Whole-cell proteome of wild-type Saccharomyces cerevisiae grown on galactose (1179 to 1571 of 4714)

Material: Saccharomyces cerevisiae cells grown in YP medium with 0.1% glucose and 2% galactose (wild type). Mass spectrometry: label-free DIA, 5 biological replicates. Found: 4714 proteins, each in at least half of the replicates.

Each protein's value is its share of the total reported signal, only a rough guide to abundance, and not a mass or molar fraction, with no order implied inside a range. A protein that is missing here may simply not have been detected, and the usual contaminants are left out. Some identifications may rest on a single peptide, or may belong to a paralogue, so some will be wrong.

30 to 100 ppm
  ABP140, tRNA(Thr) (cytosine(32)-N(3))-methyltransferase [Q08641]
  ABZ2, Aminodeoxychorismate lyase [Q03266]
  AFG2, ATPase family gene 2 protein [P32794]
  AFG3/YTA12, Mitochondrial inner membrane m-AAA protease component YTA10 [P39925]
  AGP1/TAT1, General amino acid permease AGP1 [P25376]
  AIM29, Altered inheritance rate of mitochondria protein 29 [P36154]
  AIM45, Probable electron transfer flavoprotein subunit alpha, mitochondrial [Q12480]
  ALB1, Ribosome biogenesis protein ALB1 [P47019]
  ALD2/ALD3, Aldehyde dehydrogenase [NAD(P)+] 1 [P47771]
  ALG2, Alpha-1,3/1,6-mannosyltransferase ALG2 [P43636]
  ALT1, Alanine aminotransferase, mitochondrial [P52893]
  AMD1, AMP deaminase [P15274]
  ANP1, Mannan polymerase II complex ANP1 subunit [P32629]
  APA2, Diadenosine 5',5'''-P1,P4-tetraphosphate phosphorylase 2 [P22108]
  APL2, AP-1 complex subunit beta-1 [P36000]
  ARD1, N-terminal acetyltransferase A complex catalytic subunit ARD1 [P07347]
  ARP4, Actin-related protein 4 [P80428]
  ATG33, Autophagy-related protein 33 [Q06485]
  ATP12, Protein ATP12, mitochondrial [P22135]
  ATP14, ATP synthase subunit H, mitochondrial [Q12349]
  ATX1, Copper chaperone ATX1 [P38636]
  BAP2, Leu/Val/Ile amino-acid permease [P38084]
  BMS1, Ribosome biogenesis protein BMS1 [Q08965]
  BNA4, Kynurenine 3-monooxygenase [P38169]
  BNA7, Kynurenine formamidase [Q04066]
  BRE5, UBP3-associated protein BRE5 [P53741]
  BRO1, Vacuolar-sorting protein BRO1 [P48582]
  BUD20, Bud site selection protein 20 [Q08004]
  CAB2, Phosphopantothenate--cysteine ligase CAB2 [P40506]
  CAB4, Phosphopantetheine adenylyltransferase [P53332]
  CBP4, Assembly factor CBP4 [P37267]
  CCC1, Protein CCC1 [P47818]
  CCR4, CCR4-Not complex 3'-5'-exoribonuclease subunit Ccr4 [P31384]
  CCS1, Superoxide dismutase 1 copper chaperone [P40202]
  CDC1, Cell division control protein 1 [P40986]
  CDC14, Tyrosine-protein phosphatase CDC14 [Q00684]
  CDC39, General negative regulator of transcription subunit 1 [P25655]
  CDC42, Cell division control protein 42 [P19073]
  CDS1, Phosphatidate cytidylyltransferase [P38221]
  CEG1, mRNA-capping enzyme subunit alpha [Q01159]
  CHS5, Chitin biosynthesis protein CHS5 [Q12114]
  CIS3, Cell wall mannoprotein CIS3 [P47001]
  CIT2, Citrate synthase, peroxisomal [P08679]
  CKA1, Casein kinase II subunit alpha [P15790]
  CLC1, Clathrin light chain [P17891]
  CMK1, Calcium/calmodulin-dependent protein kinase I [P27466]
  CMK2, Calcium/calmodulin-dependent protein kinase II [P22517]
  CMP2, Serine/threonine-protein phosphatase 2B catalytic subunit A2 [P14747]
  CMS1, Protein CMS1 [Q07897]
  COQ2, 4-hydroxybenzoate polyprenyltransferase, mitochondrial [P32378]
  COT1, Vacuolar zinc transporter COT1 [P32798]
  COX11, Cytochrome c oxidase assembly protein COX11, mitochondrial [P19516]
  COX15, Heme A synthase COX15 [P40086]
  COX20, Cytochrome c oxidase assembly protein COX20, mitochondrial [Q04935]
  COX7, Cytochrome c oxidase subunit 7, mitochondrial [P10174]
  CPA1, Carbamoyl phosphate synthase arginine-specific small chain [P07258]
  CPR5, Peptidyl-prolyl cis-trans isomerase D [P35176]
  CSE1, Importin alpha re-exporter [P33307]
  CTR9, RNA polymerase-associated protein CTR9 [P89105]
  CTS1, Endochitinase [P29029]
  CYB5, Cytochrome b5 [P40312]
  CYM1, Presequence protease, mitochondrial [P32898]
  DAP2, Dipeptidyl aminopeptidase B [P18962]
  DBF2/DBF20, Cell cycle protein kinase DBF2 [P22204]
  DBP10, ATP-dependent RNA helicase DBP10 [Q12389]
  DBP6, ATP-dependent RNA helicase DBP6 [P53734]
  DBP8, ATP-dependent RNA helicase DBP8 [P38719]
  DCP2, m7GpppN-mRNA hydrolase [P53550]
  DDI1, DNA damage-inducible protein 1 [P40087]
  DET1, Broad-range acid phosphatase DET1 [Q99288]
  DFM1, DER1-like family member protein 1 [Q12743]
  DID2, Vacuolar protein-sorting-associated protein 46 [P69771]
  DID4, DOA4-independent degradation protein 4 [P36108]
  DIS3, Exosome complex exonuclease DIS3 [Q08162]
  DJP1, DnaJ-like protein 1 [P40564]
  DNF1, Phospholipid-transporting ATPase DNF1 [P32660]
  DOA1, Protein DOA1 [P36037]
  DRS1, ATP-dependent RNA helicase DRS1 [P32892]
  DST1, Transcription elongation factor S-II [P07273]
  DTD1, D-aminoacyl-tRNA deacylase [Q07648]
  DYN2, Dynein light chain 1, cytoplasmic [Q02647]
  EAP1, Protein EAP1 [P36041]
  ECM1, Shuttling pre-60S factor ECM1 [P39715]
  EDC3, Enhancer of mRNA-decapping protein 3 [P39998]
  EFG1, rRNA-processing protein EFG1 [Q3E705]
  EKI1, Ethanolamine kinase [Q03764]
  ELO1, Fatty acid elongase 1 [P39540]
  ELO2, Fatty acid elongase 2 [P25358]
  ELP2, Elongator complex protein 2 [P42935]
  EMC5, ER membrane protein complex subunit 5 [P40540]
  END3, Actin cytoskeleton-regulatory complex protein END3 [P39013]
  ENP1, Essential nuclear protein 1 [P38333]
  ENP2, Ribosome biogenesis protein ENP2 [P48234]
  ENT1, Epsin-1 [Q12518]
  ENT5, Epsin-5 [Q03769]
  ERG12, Mevalonate kinase [P07277]
  ERG3, Delta(7)-sterol 5(6)-desaturase ERG3 [P32353]
  ERG5, C-22 sterol desaturase ERG5 [P54781]
  ERO1, Endoplasmic oxidoreductin-1 [Q03103]
  ERV1, Mitochondrial FAD-linked sulfhydryl oxidase ERV1 [P27882]
  ESF1, Pre-rRNA-processing protein ESF1 [Q06344]
  FAA3/FAA4, Long-chain-fatty-acid--CoA ligase 3 [P39002]
  FES1, Hsp70 nucleotide exchange factor FES1 [P38260]
  FET5, Iron transport multicopper oxidase FET5 [P43561]
  FMC1, ATP synthase assembly factor FMC1, mitochondrial [P40491]
  FMP10, Uncharacterized mitochondrial membrane protein FMP10 [P40098]
  FMP42, Protein FMP42 [Q04991]
  FUN14, Protein FUN14 [P18411]
  FUS3, Mitogen-activated protein kinase FUS3 [P16892]
  GAD1, Glutamate decarboxylase [Q04792]
  GCD14, tRNA (adenine(58)-N(1))-methyltransferase catalytic subunit TRM61 [P46959]
  GCD2, Translation initiation factor eIF2B subunit delta [P12754]
  GCD6, Translation initiation factor eIF2B subunit epsilon [P32501]
  GCN3, Translation initiation factor eIF2B subunit alpha [P14741]
  GCV1, Aminomethyltransferase, mitochondrial [P48015]
  GET1, Golgi to ER traffic protein 1 [P53192]
  GGA1, ADP-ribosylation factor-binding protein GGA1 [Q06336]
  GGA2, ADP-ribosylation factor-binding protein GGA2 [P38817]
  GIP3, GLC7-interacting protein 3 [Q03016]
  GSH1, Glutamate--cysteine ligase [P32477]
  HEM1, 5-aminolevulinate synthase, mitochondrial [P09950]
  HEM12, Uroporphyrinogen decarboxylase [P32347]
  HOC1, Putative glycosyltransferase HOC1 [P47124]
  HPA3, D-amino-acid N-acetyltransferase HPA3 [P39979]
  HRB1, Serine/arginine (SR)-type shuttling mRNA binding protein HRB1 [P38922]
  HRP1, Nuclear polyadenylated RNA-binding protein 4 [Q99383]
  HRR25/YCK3, Casein kinase I homolog HRR25 [P29295]
  HSP42, Heat shock protein 42 [Q12329]
  IKI3, Elongator complex protein 1 [Q06706]
  IMH1, Golgin IMH1 [Q06704]
  IMP3, U3 small nucleolar ribonucleoprotein protein IMP3 [P32899]
  IMP4, U3 small nucleolar ribonucleoprotein protein IMP4 [P53941]
  INP52, Polyphosphatidylinositol phosphatase INP52 [P50942]
  IRA2, Inhibitory regulator protein IRA2 [P19158]
  IRR1, Cohesin subunit SCC3 [P40541]
  ISN1, IMP-specific 5'-nucleotidase 1 [Q99312]
  KAP104, Importin subunit beta-2 [P38217]
  KAP95, Importin subunit beta-1 [Q06142]
  KIC1, Serine/threonine-protein kinase KIC1 [P38692]
  KIN82, Serine/threonine-protein kinase KIN82 [P25341]
  KRE33, RNA cytidine acetyltransferase [P53914]
  KRE9, Cell wall synthesis protein KRE9 [P39005]
  KRR1, KRR1 small subunit processome component [P25586]
  LCB2, Serine palmitoyltransferase 2 [P40970]
  LEM3, Phospholipid-transporting ATPase accessory subunit LEM3 [P42838]
  LEO1, RNA polymerase-associated protein LEO1 [P38439]
  LHS1, Heat shock protein 70 homolog LHS1 [P36016]
  LOA1, Lysophosphatidic acid:oleoyl-CoA acyltransferase 1 [Q06508]
  LSB3, LAS seventeen-binding protein 3 [P43603]
  LSG1, Large subunit GTPase 1 [P53145]
  LSM1, LSM1-LSM7 complex subunit LSM1 [P47017]
  LSM4, LSM complex subunit LSM4 [P40070]
  LTP1, Low molecular weight phosphotyrosine protein phosphatase [P40347]
  LTV1, Protein LTV1 [P34078]
  MAK21, Ribosome biogenesis protein MAK21 [Q12176]
  MAK5, ATP-dependent RNA helicase MAK5 [P38112]
  MAP2, Methionine aminopeptidase 2 [P38174]
  MAS2, Mitochondrial-processing peptidase subunit alpha [P11914]
  MCA1, Metacaspase-1 [Q08601]
  MDH2, Malate dehydrogenase, cytoplasmic [P22133]
  MDM30, Mitochondrial distribution and morphology protein 30 [Q05930]
  MDN1, Midasin [Q12019]
  MET7, Folylpolyglutamate synthase [Q08645]
  MHT1, Homocysteine S-methyltransferase 1 [Q12525]
  MIC27, MICOS complex subunit MIC27 [P50945]
  MID2, Cell wall integrity sensor MID2 [P36027]
  MNN10, Probable alpha-1,6-mannosyltransferase MNN10 [P50108]
  MNN11, Probable alpha-1,6-mannosyltransferase MNN11 [P46985]
  MNN2, Alpha-1,2-mannosyltransferase MNN2 [P38069]
  MNN9, Mannan polymerase complexes subunit MNN9 [P39107]
  MPD2, Protein disulfide isomerase MPD2 [Q99316]
  MPM1, Mitochondrial peculiar membrane protein 1 [P40364]
  MPP10, U3 small nucleolar RNA-associated protein MPP10 [P47083]
  MRI1, Methylthioribose-1-phosphate isomerase [Q06489]
  MRP20, Large ribosomal subunit protein uL23m [P32387]
  MRP49, Large ribosomal subunit protein mL61 [P32388]
  MRP8, Uncharacterized protein MRP8 [P35719]
  MRPL10, Large ribosomal subunit protein uL15m [P36520]
  MRPL11, Large ribosomal subunit protein uL10m [P36521]
  MRPL17, Large ribosomal subunit protein mL46 [P36528]
  MRPL20, Large ribosomal subunit protein mL58 [P22354]
  MRPL22, Large ribosomal subunit protein uL22m [P53881]
  MRPL24, Large ribosomal subunit protein bL28m [P36525]
  MRPL32, Large ribosomal subunit protein bL32m [P25348]
  MRPL33, Large ribosomal subunit protein uL30m [P20084]
  MRPL38, Large ribosomal subunit protein uL14m [P35996]
  MRPL6, Large ribosomal subunit protein uL6m [P32904]
  MRPL7, Large ribosomal subunit protein uL5m [P36519]
  MRPS28, Small ribosomal subunit protein uS15m [P21771]
  MRPS9, Small ribosomal subunit protein uS9m [P38120]
  MRS6, Rab proteins geranylgeranyltransferase component A [P32864]
  MSP1, Outer mitochondrial transmembrane helix translocase [P28737]
  MTC5, Maintenance of telomere capping protein 5 [Q03897]
  MTR4, ATP-dependent RNA helicase DOB1 [P47047]
  MYO2, Myosin-2 [P19524]
  MYO5, Myosin-5 [Q04439]
  MZM1, Mitochondrial zinc maintenance protein 1, mitochondrial [Q03429]
  NAM7, ATP-dependent helicase NAM7 [P30771]
  NAS6, Probable 26S proteasome regulatory subunit p28 [P50086]
  NBA1, Protein NBA1 [Q08229]
  NBR9, Endonuclease NBR9 [Q08954]
  NCA2, Nuclear control of ATPase protein 2 [Q12374]
  NCB2, Negative cofactor 2 complex subunit beta [Q92317]
  NCR1, NPC intracellular sterol transporter 1-related protein 1 [Q12200]
  NET1, Nucleolar protein NET1 [P47035]
  NFU1, NifU-like protein, mitochondrial [P32860]
  NIF3, NGG1-interacting factor 3 [P53081]
  NIT3, Omega-amidase NIT3 [P49954]
  NMA111, Pro-apoptotic serine protease NMA111 [P53920]
  NMD3, 60S ribosomal export protein NMD3 [P38861]
  NOB1, 20S-pre-rRNA D-site endonuclease NOB1 [Q08444]
  NOP10, H/ACA ribonucleoprotein complex subunit NOP10 [Q6Q547]
  NOP13, Nucleolar protein 13 [P53883]
  NOP4, Nucleolar protein 4 [P37838]
  NOP53, Ribosome biogenesis protein NOP53 [Q12080]
  NOP6, Nucleolar protein 6 [Q07623]
  NOT3, General negative regulator of transcription subunit 3 [P06102]
  NPL6, Chromatin structure-remodeling complex subunit RSC7 [P32832]
  NSG2, Protein NSG2 [P53898]
  NTH1, Cytosolic neutral trehalase [P32356]
  NUM1, Nuclear migration protein NUM1 [Q00402]
  NUP145, Nucleoporin NUP145 [P49687]
  NUP192, Nucleoporin NUP192 [P47054]
  NUP57, Nucleoporin NUP57 [P48837]
  NUP60, Nucleoporin NUP60 [P39705]
  OAR1, 3-oxoacyl-[acyl-carrier-protein] reductase [P35731]
  ORC4, Origin recognition complex subunit 4 [P54791]
  OSM1, Fumarate reductase 2 [P21375]
  OST1, Dolichyl-diphosphooligosaccharide--protein glycosyltransferase subunit 1 [P41543]
  OST2, Dolichyl-diphosphooligosaccharide--protein glycosyltransferase subunit OST2 [P46964]
  OXP1, 5-oxoprolinase [P28273]
  PAF1, RNA polymerase II-associated protein 1 [P38351]
  PAL1, Protein PAL1 [Q05518]
  PAM16, Mitochondrial import inner membrane translocase subunit TIM16 [P42949]
  PAN1, Actin cytoskeleton-regulatory complex protein PAN1 [P32521]
  PAN6, Pantoate--beta-alanine ligase [P40459]
  PAP1, Poly(A) polymerase [P29468]
  PBP4, Protein PBP4 [Q07362]
  PCS60, Oxalate--CoA ligase [P38137]
  PCT1, Choline-phosphate cytidylyltransferase [P13259]
  PDR12, ATP-dependent permease PDR12 [Q02785]
  PDR16, Phosphatidylinositol transfer protein PDR16 [P53860]
  PEA2, Protein PEA2 [P40091]
  PEP8, Carboxypeptidase Y-deficient protein 8 [P40335]
  PFY1, Profilin [P07274]
  PGA3, Plasma membrane-associated coenzyme Q6 reductase PGA3 [Q12746]
  PHO81, Phosphate system positive regulatory protein PHO81 [P17442]
  PHS1, Very-long-chain (3R)-3-hydroxyacyl-CoA dehydratase PHS1 [P40857]
  PMT4, Dolichyl-phosphate-mannose--protein mannosyltransferase 4 [P46971]
  POL5, rDNA transcriptional regulator POL5 [P39985]
  POM152, Nucleoporin POM152 [P39685]
  PRE4, Proteasome subunit beta type-7 [P30657]
  PRO1, Glutamate 5-kinase [P32264]
  PRP2/PRP43, Pre-mRNA-splicing factor ATP-dependent RNA helicase-like protein PRP2 [P20095]
  PSP2, Protein PSP2 [P50109]
  PST1, Cell wall mannoprotein PST1 [Q12355]
  PTA1, Pre-tRNA-processing protein PTA1 [Q01329]
  PTR2, Peptide transporter PTR2 [P32901]
  PUS1, tRNA pseudouridine synthase 1 [Q12211]
  PUS4, tRNA pseudouridine synthase 4 [P48567]
  PUS7, Multisubstrate pseudouridine synthase 7 [Q08647]
  PYK2, Pyruvate kinase 2 [P52489]
  QCR8, Cytochrome b-c1 complex subunit 8, mitochondrial [P08525]
  QRI1, UDP-N-acetylglucosamine pyrophosphorylase [P43123]
  RAM2, Protein farnesyltransferase/geranylgeranyltransferase type-1 subunit alpha [P29703]
  RAP1, DNA-binding protein RAP1 [P11938]
  RCF2, Respiratory supercomplex factor 2, mitochondrial [P53721]
  REP1, Partitioning protein REP1 [P03871]
  REX2, Oligoribonuclease, mitochondrial [P54964]
  RFA3, Replication factor A protein 3 [P26755]
  RFC2, Replication factor C subunit 2 [P40348]
  RFS1, Protein RFS1 [P38234]
  RFT1, Man(5)GlcNAc(2)-PP-dolichol translocation protein RFT1 [P38206]
  RHO5, GTP-binding protein RHO5 [P53879]
  RIB1, GTP cyclohydrolase-2 [P38066]
  RMD9, RNA-binding protein RMD9, mitochondrial [P53140]
  RML2, Large ribosomal subunit protein uL2m [P32611]
  ROT2, Glucosidase 2 subunit alpha [P38138]
  RPA12, DNA-directed RNA polymerase I subunit RPA12 [P32529]
  RPB3, DNA-directed RNA polymerase II subunit RPB3 [P16370]
  RPC82, DNA-directed RNA polymerase III subunit RPC3 [P32349]
  RPF1, Ribosome production factor 1 [P38805]
  RPL15B, Large ribosomal subunit protein eL15B [P54780]
  RRB1, Ribosome assembly protein RRB1 [Q04225]
  RRF1, Ribosome-recycling factor, mitochondrial [P38771]
  RRP14, Ribosomal RNA-processing protein 14 [P36080]
  RRP15, Ribosomal RNA-processing protein 15 [Q06511]
  RRP4, Exosome complex component RRP4 [P38792]
  RRP46, Exosome complex component RRP46 [P53256]
  RRP6, Exosome complex exonuclease RRP6 [Q12149]
  RRP8, 25S rRNA (adenine(645)-N(1))-methyltransferase [P38961]
  RSM19, Small ribosomal subunit protein uS19m [P53733]
  RSM27, Small ribosomal subunit protein mS33 [P53305]
  RTF1, RNA polymerase-associated protein RTF1 [P53064]
  RTN2, Reticulon-like protein 2 [Q12443]
  RTS1, Serine/threonine-protein phosphatase 2A 56 kDa regulatory subunit delta isoform [P38903]
  SBH1, Protein transport protein SBH1 [P52870]
  SDS22, Protein phosphatase 1 regulatory subunit SDS22 [P36047]
  SDT1, Suppressor of disruption of TFIIS [P53078]
  SEC1, Protein transport protein SEC1 [P30619]
  SEC22, Protein transport protein SEC22 [P22214]
  SEC28, Coatomer subunit epsilon [P40509]
  SEC65, Signal recognition particle subunit SEC65 [P29478]
  SEC66, Translocation protein SEC66 [P33754]
  SEC7, ADP-ribosylation factor guanine nucleotide-exchange factor SEC7 [P11075]
  SFB3, SED5-binding protein 3 [P38810]
  SGN1, RNA-binding protein SGN1 [P40561]
  SGT1, Protein SGT1 [Q08446]
  SIM1/SUN4, Probable secreted beta-glucosidase SIM1 [P40472]
  SIP2/GAL83, SNF1 protein kinase subunit beta-2 [P34164]
  SIT4, Serine/threonine-protein phosphatase PP1-1 [P20604]
  SKI6, Exosome complex component SKI6 [P46948]
  SMD3, Small nuclear ribonucleoprotein Sm D3 [P43321]
  SMI1, Cell wall assembly regulator SMI1 [P32566]
  SNF1, Carbon catabolite-derepressing protein kinase [P06782]
  SNL1, HSP70 co-chaperone SNL1 [P40548]
  SOP4, Protein SOP4 [P39543]
  SPC1, Signal peptidase complex subunit 1 [P46965]
  SRO7, Lethal(2) giant larvae protein homolog SRO7 [Q12038]
  SRY1, L-threo-3-hydroxyaspartate ammonia-lyase [P36007]
  SSD1, Protein SSD1 [P24276]
  SSE2, Heat shock protein homolog SSE2 [P32590]
  SSF1/SSF2, Ribosome biogenesis protein SSF1 [P38789]
  SSP120, Protein SSP120 [P39931]
  STV1, V-type proton ATPase subunit a, Golgi isoform [P37296]
  SUA7, Transcription initiation factor IIB [P29055]
  SUR2, Sphingolipid C4-hydroxylase SUR2 [P38992]
  SUR7, Protein SUR7 [P54003]
  SYH1, SMY2 homolog 2 [Q02875]
  TAT1, Valine/tyrosine/tryptophan amino-acid permease 1 [P38085]
  TES1, Peroxisomal acyl-coenzyme A thioester hydrolase 1 [P41903]
  THI7, Thiamine transporter [Q05998]
  TIM17, Mitochondrial import inner membrane translocase subunit TIM17 [P39515]
  TIM9, Mitochondrial import inner membrane translocase subunit TIM9 [O74700]
  TOS1, Probable circularly permuted 1,3-beta-glucanase TOS1 [P38288]
  TPA1, Prolyl 3,4-dihydroxylase TPA1 [P40032]
  TPK2, cAMP-dependent protein kinase type 2 [P06245]
  TPK3/TPK1/TPK2, cAMP-dependent protein kinase type 3 [P05986]
  TPS3/TSL1, Trehalose synthase complex regulatory subunit TPS3 [P38426]
  TRM1, tRNA (guanine(26)-N(2))-dimethyltransferase, mitochondrial [P15565]
  TRM82, tRNA (guanine-N(7)-)-methyltransferase non-catalytic subunit TRM82 [Q03774]
  TSC10, 3-ketodihydrosphingosine reductase TSC10 [P38342]
  TSC13, Very-long-chain enoyl-CoA reductase [Q99190]
  TSR1, Ribosome biogenesis protein TSR1 [Q07381]
  TSR4, 20S rRNA accumulation protein 4 [P25040]
  TUB3, Tubulin alpha-3 chain [P09734]
  TVP18, Golgi apparatus membrane protein TVP18 [Q04767]
  TYR1, Prephenate dehydrogenase [NADP(+)] [P20049]
  UBC6, Ubiquitin-conjugating enzyme E2 6 [P33296]
  UBP1, Ubiquitin carboxyl-terminal hydrolase 1 [P25037]
  UBP6, Ubiquitin carboxyl-terminal hydrolase 6 [P43593]
  UBX4, UBX domain-containing protein 4 [P54730]
  UFD2, E4 ubiquitin-protein ligase UFD2 [P54860]
  UGA2, Succinate-semialdehyde dehydrogenase [NADP(+)] [P38067]
  URA4, Dihydroorotase [P20051]
  URE2, Transcriptional regulator URE2 [P23202]
  UTP10, U3 small nucleolar RNA-associated protein 10 [P42945]
  UTP14, U3 small nucleolar RNA-associated protein 14 [Q04500]
  UTP4, U3 small nucleolar RNA-associated protein 4 [Q06679]
  UTP5, U3 small nucleolar RNA-associated protein 5 [Q04177]
  UTP7, U3 small nucleolar RNA-associated protein 7 [P40055]
  UTP8, U3 small nucleolar RNA-associated protein 8 [P53276]
  VAM7, Vacuolar morphogenesis protein 7 [P32912]
  VAN1, Mannan polymerase I complex VAN1 subunit [P23642]
  VBA4, Vacuolar basic amino acid transporter 4 [Q04602]
  VID27, Vacuolar import and degradation protein 27 [P40157]
  VIP1, Inositol hexakisphosphate and diphosphoinositol-pentakisphosphate kinase [Q06685]
  VMA3, V-type proton ATPase subunit c [P25515]
  WHI2, Growth regulation protein [P12611]
  YAT2, Carnitine O-acetyltransferase YAT2 [P40017]
  YBL036C, Pyridoxal phosphate homeostasis protein [P38197]
  YCR016W, Uncharacterized protein YCR016W [P25617]
  YCR087C-A, UPF0743 protein YCR087C-A [P37263]
  YDL144C, Uncharacterized protein YDL144C [Q07589]
  YDL157C, Uncharacterized protein YDL157C, mitochondrial [Q12082]
  YER134C, Putative magnesium-dependent phosphatase YER134C [P40081]
  YFR006W, Uncharacterized peptidase YFR006W [P43590]
  YGR210C, Uncharacterized GTP-binding protein YGR210C [P42942]
  YJR096W, Uncharacterized oxidoreductase YJR096W [P47137]
  YJU3, Monoglyceride lipase [P28321]
  YKL069W, Free methionine-R-sulfoxide reductase [P36088]
  YKL100C, Probable intramembrane protease YKL100C [P34248]
  YKR070W, Mitochondrial hydrolase YKR070W [P36151]
  YME2, Mitochondrial escape protein 2 [P32843]
  YMR178W, Uncharacterized protein YMR178W [Q03219]
  YMR196W, Uncharacterized protein YMR196W [Q04336]
  YNL115C, Uncharacterized vacuolar membrane protein YNL115C [P53925]
  YOL057W, Probable dipeptidyl peptidase 3 [Q08225]
  YOL098C, Uncharacterized protein YOL098C [Q12496]
  YPT6, GTP-binding protein YPT6 [Q99260]
  YRB2, Ran-specific GTPase-activating protein 2 [P40517]
  YTA12, Mitochondrial inner membrane m-AAA protease component YTA12 [P40341]
  ZTA1, Probable quinone oxidoreductase [P38230]